# rpsB – Small ribosomal subunit protein uS2 in Mycolicibacterium smegmatis [A0QVB8]

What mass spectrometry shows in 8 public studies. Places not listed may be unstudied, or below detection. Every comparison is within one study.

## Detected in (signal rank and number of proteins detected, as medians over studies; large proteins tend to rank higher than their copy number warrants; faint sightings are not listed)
cultured cells [no. 160 of 2800 (7 studies, 10 to 300)]

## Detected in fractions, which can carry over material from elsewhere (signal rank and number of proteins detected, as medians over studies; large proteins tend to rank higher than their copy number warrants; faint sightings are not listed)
cultured cells, ribosomes [no. 67 of 3100 (1 study)]
cultured cells, soluble fraction [no. 90 of 1600 (1 study)]